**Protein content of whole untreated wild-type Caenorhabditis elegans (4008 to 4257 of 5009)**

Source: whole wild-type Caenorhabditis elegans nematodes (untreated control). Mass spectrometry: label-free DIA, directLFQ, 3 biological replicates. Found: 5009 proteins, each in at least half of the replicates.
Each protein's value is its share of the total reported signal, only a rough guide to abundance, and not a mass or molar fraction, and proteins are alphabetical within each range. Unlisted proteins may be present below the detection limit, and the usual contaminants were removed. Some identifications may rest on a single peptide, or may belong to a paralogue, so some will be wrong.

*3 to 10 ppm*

| Gene | Accession | Protein name |
| --- | --- | --- |
| aakg-1 | A0A1T5HUK9 | CBS domain-containing protein |
| abts-4 | Q58QG8 | Anion exchange protein |
| acs-10 | O02200 | Fatty Acid CoA Synthetase family |
| agns-1 | Q18986 | BTB domain-containing protein |
| B0001.2 | Q17411 | Uncharacterized protein |
| B0361.3 | Q7JPQ6 | Uncharacterized protein B0361.3 |
| btb-12 | P91543 | BTB domain-containing protein |
| C02B10.3 | O44443 | EGF-like domain-containing protein C02B10.3 |
| C15C6.3 | Q9XVT2 | YTH domain-containing protein |
| C18D11.3 | Q9XTZ3 | Fcf2 domain-containing protein |
| C23G10.7 | Q45EK7 | Probable tRNA (uracil-O(2)-)-methyltransferase |
| C29F7.2 | O17621 | CHK kinase-like domain-containing protein |
| C29G2.6 | O16887 | Uncharacterized protein C29G2.6 |
| C34C12.6 | Q09270 | CRAL-TRIO domain-containing protein C34C12.6 |
| C49A9.2 | O44154 | Telo_bind domain-containing protein |
| C49C8.5 | Q18705 | Fibrinogen C-terminal domain-containing protein |
| cdk-2 | O61847 | Cyclin-dependent kinase 2 |
| cel-1 | Q17607 | mRNA-capping enzyme |
| CELE_D2030.7 | P90792 | C2H2-type domain-containing protein |
| CELE_F08F8.7 | Q95ZW2 | Ribulose-phosphate 3-epimerase |
| CELE_F08G12.1 | Q19210 | Rab-like protein 6 |
| CELE_F13E9.5 | Q19410 | Enhancer of polycomb-like protein |
| CELE_F15E6.6 | O61198 | Xanthine dehydrogenase |
| CELE_F18H3.1 | Q19577 | SPRY domain-containing protein 7 |
| CELE_F19F10.3 | O01516 | DUF4440 domain-containing protein |
| CELE_F26E4.2 | O18686 | Tnp_DDE_dom domain-containing protein |
| CELE_F33C8.4 | Q17680 | KIF-binding protein |
| CELE_F35A5.1 | Q20007 | Titin-like |
| CELE_F36A2.2 | Q9XVN8 | tRNA-dihydrouridine(16/17) synthase [NAD(P)(+)] |
| CELE_F39H12.3 | Q20199 | RIIa domain-containing protein |
| CELE_F46F2.5 | Q7YX10 | CDT1 domain-containing protein |
| CELE_F48A11.4 | O17369 | F-box associated domain-containing protein |
| CELE_F53E10.1 | P91321 | MOSC domain-containing protein |
| CELE_F53E10.5 | P91317 | BZIP domain-containing protein |
| CELE_H04M03.3 | Q9TYR0 | DeHydrogenases, Short chain |
| CELE_H06I04.6 | C7GIK1 | CX domain-containing protein |
| CELE_H11E01.3 | A0A5E4LZG5 | Serine-rich adhesin for platelets |
| CELE_H20J04.4 | Q2WF63 | RNA helicase |
| CELE_T01G1.2 | O45723 | Transmembrane protein |
| CELE_T14B4.8 | A0A0K3ARQ4 | ANAPC4_WD40 domain-containing protein |
| CELE_T27A10.6 | Q22822 | Uncharacterized protein |
| CELE_T28C6.8 | Q9XVW9 | Membrane protein BRI3 |
| CELE_W04C9.2 | Q9TZE0 | MICOS complex subunit MIC13 |
| CELE_W06B4.2 | Q23195 | N-acetyl-D-glucosamine kinase |
| CELE_Y105C5B.15 | Q9U309 | Purple acid phosphatase |
| CELE_Y106G6D.8 | Q7K7C1 | Activin_recp domain-containing protein |
| CELE_Y106G6H.1 | Q9U301 | Saposin B-type domain-containing protein |
| CELE_Y39B6A.37 | Q8MYM7 | Structural protein |
| CELE_Y48G1C.8 | V6CL71 | OTU domain-containing protein |
| CELE_Y79H2A.3 | Q9U1R8 | C2H2-type domain-containing protein |
| CELE_ZC204.12 | P91544 | MATH domain-containing protein |
| CELE_ZK1055.6 | H2KZM0 | Protein F37C4.5 |
| CELE_ZK418.5 | Q23483 | BOS complex subunit TMEM147 |
| cku-70 | Q9U2D2 | Ku domain-containing protein |
| clec-123 | Q9TYL0 | C-type lectin domain-containing protein |
| col-2/col-34/col-155 | P17656 | Cuticle collagen 2 |
| cox-5b | P90849 | COX5B-domain-containing protein |
| crml-1 | Q21301 | CARMIL pleckstrin homology domain-containing protein |
| ctnb-1 | P91401 | Beta-catenin-like protein 1 N-terminal domain-containing protein |
| cyn-12 | Q18445 | Peptidyl-prolyl cis-trans isomerase |
| dct-11 | Q23190 | DAF-16/FOXO Controlled, germline Tumor affecting |
| dod-23 | Q20615 | Downstream Of DAF-16 (Regulated by DAF-16) |
| dod-24 | Q9XUH3 | CUB-like domain-containing protein |
| dpy-4 | O62432 | Nematode cuticle collagen N-terminal domain-containing protein |
| dpy-8 | Q18345 | Nematode cuticle collagen N-terminal domain-containing protein |
| era-1 | O45146 | Embryonic mRna (mRNA) Anterior |
| ergo-1 | O61931 | Piwi-like protein ergo-1 |
| erh-2 | Q20057 | Enhancer of rudimentary homolog 2 |
| exos-7 | G5EDS8 | Ribosomal RNA-processing protein 42 |
| famp-1 | Q688B0 | ILEI/PANDER domain-containing protein |
| gei-17 | Q94361 | E3 SUMO-protein ligase gei-17 |
| gldi-9 | H2L0S5 | Actin interacting protein 3-like C-terminal domain-containing protein |
| gos-28 | Q95ZW1 | Golgi SNAP receptor complex member 1 |
| gsox-1 | Q19991 | C2H2-type domain-containing protein |
| hda-3 | G5ECH0 | Histone deacetylase |
| hex-2 | G5EFL1 | beta-N-acetylhexosaminidase |
| hgap-1 | V6CLC2 | Rap-GAP domain-containing protein |
| hsf-1 | G5EFT5 | Heat shock transcription factor hsf-1 |
| ipla-3 | G5EGD6 | phospholipase A2 |
| ipla-7 | G5EF58 | PNPLA domain-containing protein |
| let-526 | J7SA49 | ARID domain-containing protein |
| lgc-32 | Q22588 | Neurotransmitter-gated ion-channel ligand-binding domain-containing protein |
| lin-35 | G5EDT1 | Retinoblastoma-like protein homolog lin-35 |
| lin-45 | Q07292 | Raf homolog serine/threonine-protein kinase |
| mdt-19 | Q9N4F2 | Mediator of RNA polymerase II transcription subunit 19 |
| mep-1 | Q21502 | MOG interacting and ectopic P-granules protein 1 |
| met-2 | P34544 | Histone-lysine N-methyltransferase met-2 |
| metl-17 | A0A8D9I604 | Methyltransferase-like protein 17, mitochondrial |
| mfsc-1 | D1MN75 | Major facilitator superfamily (MFS) profile domain-containing protein |
| mrps-26 | Q95QS3 | Small ribosomal subunit protein mS26 |
| nfx-1 | Q18034 | Transcriptional repressor NF-X1 homolog |
| nrde-2 | G5EG51 | Nuclear exosome regulator NRDE2 |
| nrde-4 | H2KYL3 | ANK_REP_REGION domain-containing protein |
| oef-1 | G4SGI5 | C2H2-type domain-containing protein |
| orc-2 | Q21037 | Origin recognition complex subunit 2 |
| pak-1 | Q17850 | Serine/threonine-protein kinase pak-1 |
| parp-2 | Q09525 | Poly [ADP-ribose] polymerase 2 |
| pmlr-1 | P91125 | FHA domain-containing protein |
| pqbp-1.1 | O16786 | WW domain-containing protein |
| rbm-3.1 | O45712 | RRM domain-containing protein |
| scav-4 | Q19344 | SCAVenger receptor (CD36 family) related |
| sde-2 | G5EC45 | Replication stress response regulator SDE2 |
| sec-12 | Q21115 | WD_REPEATS_REGION domain-containing protein |
| sec-15 | Q18286 | Exocyst complex component 6 |
| smg-9 | Q9XWJ1 | Nonsense-mediated mRNA decay factor SMG9 |
| snu-23 | P34670 | Putative zinc finger matrin-type protein snu-23 |
| spdl-1 | Q17695 | Spindly-like protein spdl-1 |
| spr-5 | Q9XWP6 | Lysine-specific histone demethylase 1 |
| spt-4 | Q9TZ93 | Transcription elongation factor SPT4 |
| srlf-1 | Q17698 | SXP/RAL-2 family protein Ani s 5-like cation-binding domain-containing protein |
| tbcd-1 | Q19493 | Tubulin-specific chaperone D |
| trpa-1 | Q18297 | Transient receptor potential cation channel subfamily A member 1 homolog |
| ubc-12 | Q9XVK5 | NEDD8-conjugating enzyme ubc-12 |
| ugt-2 | Q17404 | glucuronosyltransferase |
| unc-16 | P34609 | JNK-interacting protein |
| uncp-18 | O44412 | Syntaxin-binding protein 1 |
| vab-19 | G5EDN8 | ANK_REP_REGION domain-containing protein |
| ver-1 | G5ED65 | Protein ver-1 |
| Y106G6E.4 | Q9XWE6 | Probable 5-formyltetrahydrofolate cyclo-ligase |

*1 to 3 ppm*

| Symbol | Accession | Description |
| --- | --- | --- |
| abt-4 | Q9TXV8 | ABC transporter domain-containing protein |
| acox-1.6 | Q93839 | Acyl-coenzyme A oxidase |
| algn-14 | U4PE03 | UDP-N-acetylglucosamine transferase subunit ALG14 |
| anmt-3 | Q22279 | Nicotinamide N-methyltransferase-like |
| aps-2 | Q19123 | AP complex subunit sigma |
| brc-2 | G5EG86 | DNA repair protein brc-2 |
| C05C12.5 | Q17648 | Phosphoprotein |
| C24A3.4 | Q18122 | Alpha-methylacyl-CoA racemase |
| C30H6.9 | Q9XVR5 | Altered inheritance of mitochondria protein 36, mitochondrial |
| C31E10.5 | Q93309 | CCDC93 N-terminal domain-containing protein |
| C34H4.2 | O45143 | CUB_2 domain-containing protein |
| C36H8.1 | Q18503 | Major sperm protein |
| C42C1.8 | A3QMB7 | MFS domain-containing protein |
| C45E5.1 | Q18645 | Glycerol-3-phosphate phosphatase |
| C52B11.5 | Q18773 | NF-kappa-B inhibitor-interacting Ras-like protein 1 |
| C53A5.17 | A8WHT1 | tRNA (guanine(37)-N(1))-methyltransferase |
| CELE_D1007.8 | Q9TXQ8 | Nucleic acid-binding, OB-fold protein |
| CELE_F08F8.9 | Q95ZV9 | Uncharacterized protein |
| CELE_F10G8.9 | Q6A1T5 | beta-ketoacyl-[acyl-carrier-protein] synthase I |
| CELE_F17H10.2 | Q19531 | MARVEL domain-containing protein |
| CELE_F19C6.3 | Q09538 | VWFC domain-containing protein |
| CELE_F26F12.3 | H2KYE2 | IBR domain-containing protein |
| CELE_F33G12.3 | Q19987 | DUF1308 domain-containing protein |
| CELE_F33H2.2 | O62219 | Protein FAM91A1 |
| CELE_F36F2.1 | O62234 | Actin-binding Rho-activating protein |
| CELE_F38E9.1 | Q20177 | PLCXc domain-containing protein |
| CELE_F41G3.6 | Q20287 | DUF2013 domain-containing protein |
| CELE_F42A9.6 | G4S8L2 | Transmembrane protein |
| CELE_F44G4.3 | Q20413 | Uncharacterized protein |
| CELE_F47B3.1 | O01555 | Protein-tyrosine phosphatase |
| CELE_F47B8.8 | Q20521 | Aminopeptidase N-like N-terminal domain-containing protein |
| CELE_F49B2.6 | G5EGH4 | Aminopeptidase |
| CELE_F52G2.3 | O62256 | RSD-2 N-terminal domain-containing protein |
| CELE_F56D5.3 | Q20883 | NADH:flavin oxidoreductase/NADH oxidase N-terminal domain-containing protein |
| CELE_F56D5.6 | Q20881 | FK506-binding protein 5-like |
| CELE_K11D9.3 | G5EEI9 | Major facilitator superfamily (MFS) profile domain-containing protein |
| CELE_K12D12.5 | G5ED63 | RNase H domain-containing protein |
| CELE_M18.3 | Q21555 | Asparagine synthetase domain-containing protein |
| CELE_R08F11.1 | O01893 | Non-lysosomal glucosylceramidase |
| CELE_T01G1.4 | Q5FC21 | Alkyl transferase |
| CELE_T10E9.1 | O01606 | F-box domain-containing protein |
| CELE_W05H12.1 | G5EG41 | Activin_recp domain-containing protein |
| CELE_Y37E11AL.3 | H2KZH7 | Retrotransposon gag protein |
| CELE_Y43F8B.2 | Q9XWX7 | GSKIP domain-containing protein |
| CELE_Y48A5A.3 | G4SP89 | Ubiquinol-cytochrome-c reductase complex assembly factor 2 |
| CELE_Y50D4B.1 | A0A0K3ARN9 | PB1 domain-containing protein |
| CELE_Y51A2D.18 | Q9XXQ4 | Major facilitator superfamily (MFS) profile domain-containing protein |
| CELE_Y53C12A.3 | O18212 | Protein YIPF |
| CELE_Y57G7A.1 | O76628 | Secreted protein |
| CELE_Y59E9AR.1 | G5EBJ8 | Major sperm protein |
| CELE_Y67H2A.7 | Q95PY9 | Peptidase M3A/M3B catalytic domain-containing protein |
| CELE_Y73C8B.2 | Q9N4E1 | AB hydrolase-1 domain-containing protein |
| CELE_ZC8.6 | Q23083 | Phosphatidylinositol 4-kinase type 2 |
| cept-2 | G5EC25 | diacylglycerol cholinephosphotransferase |
| cest-17 | Q21266 | Carboxylic ester hydrolase |
| cest-2.1 | G5EDJ7 | Carboxylesterase type B domain-containing protein |
| clec-65 | O45443 | C-type lectin domain-containing protein |
| clec-79 | Q20528 | C-type lectin domain-containing protein |
| cpb-3 | O01835 | Cytoplasmic polyadenylation element-binding protein 3 |
| cpt-5 | G5EG54 | Choline/carnitine acyltransferase domain-containing protein |
| cst-1 | Q9NB31 | Serine/threonine-protein kinase cst-1 |
| cyh-1 | A0A7R9SUL6 | Cyclin-H |
| cyp-44A1 | Q09660 | Probable cytochrome P450 CYP44 |
| ddx-35 | Q9BKQ8 | Probable ATP-dependent RNA helicase DHX35 homolog |
| dec-7 | P34501 | Defecation cycle abnormal dec-7 |
| dom-3 | Q10660 | Decapping nuclease dom-3 |
| eakr-3 | Q93484 | Mediator of RNA polymerase II transcription subunit 7 |
| eat-17 | S6F527 | Rab GTPase-activating protein eat-17 |
| efa-6 | G5EET6 | Exchange factor for Arf-6 |
| F13B12.1 | Q19375 | IWS1-like protein |
| F13C5.5 | O76565 | Uncharacterized protein F13C5.5 |
| fdx-2 | Q9NA32 | 2Fe-2S ferredoxin-type domain-containing protein |
| fndc-1 | Q22252 | FUN14 domain-containing protein fndc-1 |
| fzy-1 | Q09373 | WD repeat-containing protein fzy-1 |
| gadr-6 | Q9XTS0 | Protein zer-1 homolog |
| gst-43 | Q9N4H6 | maleylacetoacetate isomerase |
| hgrs-1 | Q17796 | Hepatocyte growth factor-regulated tyrosine kinase substrate |
| hpo-6 | Q95Y17 | CUB_2 domain-containing protein |
| hst-2 | O17645 | Heparan sulfate 2-O-sulfotransferase hst-2 |
| ina-1 | Q03600 | Integrin alpha ina-1 |
| ints-13 | O44500 | Protein asunder |
| ints-6 | B7WN63 | VWFA domain-containing protein |
| K02F3.12 | Q9TXJ8 | Putative ATP-dependent DNA helicase Q1 |
| lsl-1 | O02273 | C2H2-type domain-containing protein |
| mbk-1 | Q8WQL7 | Dual specificity tyrosine-phosphorylation-regulated kinase mbk-1 |
| mes-6 | Q9GYS1 | Polycomb protein mes-6 |
| metl-5 | Q18511 | rRNA N(6)-adenosine-methyltransferase metl-5 |
| micu-1 | Q95PZ2 | Calcium uptake protein 1 homolog, mitochondrial |
| mks-1 | A0A679L8Q5 | MecKel-Gruber Syndrome (MKS) homolog |
| mnp-1 | P46557 | Matrix non-peptidase homolog 1 |
| mob-4 | P34349 | MOB-like protein phocein |
| mre-11 | Q23255 | Double-strand break repair protein mre-11 |
| mrt-2 | G5EC44 | Cell cycle checkpoint protein RAD1 homolog mrt-2 |
| nape-2 | Q965X9 | N-acyl-phosphatidylethanolamine-hydrolyzing phospholipase D 2 |
| nars-2 | Q95PZ8 | Aminoacyl-transfer RNA synthetases class-II family profile domain-containing protein |
| nduv-3 | Q95XG6 | NADH dehydrogenase [ubiquinone] flavoprotein 3, mitochondrial |
| nfu-1 | Q21915 | NFU1 iron-sulfur cluster scaffold homolog, mitochondrial |
| num-1 | Q9XTY6 | Numb-related protein 1 |
| ost-1 | P34714 | SPARC |
| panl-2 | P53015 | PolyA-specific ribonuclease subunit panl-2 |
| pfut-1 | Q18014 | GDP-fucose protein O-fucosyltransferase 1 |
| pmr-1 | G5EDU1 | Calcium-transporting ATPase |
| pole-1 | O62218 | DNA polymerase epsilon catalytic subunit |
| pri-2 | O02334 | DNA primase large subunit |
| prx-10 | C0HKD6 | Tryptophan--tRNA ligase, mitochondrial |
| prx-12 | Q19189 | Peroxisome assembly protein 12 |
| rpap-2 | P30641 | Putative RNA polymerase II subunit B1 CTD phosphatase rpap-2 |
| rskn-1 | Q21734 | Putative ribosomal protein S6 kinase alpha-1 |
| sir-2.2 | Q20480 | NAD-dependent protein deacylase sir-2.2 |
| slc-25a46 | Q9U2J0 | Solute carrier family 25 member 46 |
| slc-25a51 | O01256 | Solute carrier family 25 member 51 |
| snt-1 | P34693 | Synaptotagmin-1 |
| srbc-13 | O16942 | Serpentine Receptor, class BC (Class B-like) |
| ssl-1 | Q9NEL2 | Helicase ssl-1 |
| swan-2 | Q93759 | WD_REPEATS_REGION domain-containing protein |
| syp-2 | O76388 | Biogenesis of lysosome-related organelles complex 1 subunit 1 |
| T23F2.3/T23F2.5 | Q22700 | UPF0057 membrane protein T23F2.3 |
| tag-343 | Q9TZM9 | RNA polymerase II-associated factor 1 homolog |
| teg-1 | Q9NAH3 | GYF domain-containing protein |
| tftc-1 | U4PBT1 | GTF3C1 extended winged-helix domain-containing protein |
| tnsl-1 | Q21117 | Tonsoku-like protein |
| trmt-10a | Q19789 | tRNA (guanine(9)-N(1))-methyltransferase |
| trpp-4 | Q20100 | Trafficking protein particle complex subunit |
| ttll-5 | E9P886 | Tubulin polyglutamylase ttll-5 |
| ubc-6 | Q18931 | UBC core domain-containing protein |
| ugt-1 | Q17403 | glucuronosyltransferase |
| ugt-66 | Q9GYR7 | UDP-glucuronosyltransferase |
| ugtp-1 | Q02334 | UDP-galactose translocator 1 |
| unc-57 | B1V8A0 | Endophilin-A homolog |
| xtr-2 | A0A131MBZ9 | MX region of TRA-2 Related |
| znfx-1 | E9P860 | NFX1-type zinc finger-containing protein 1 homolog |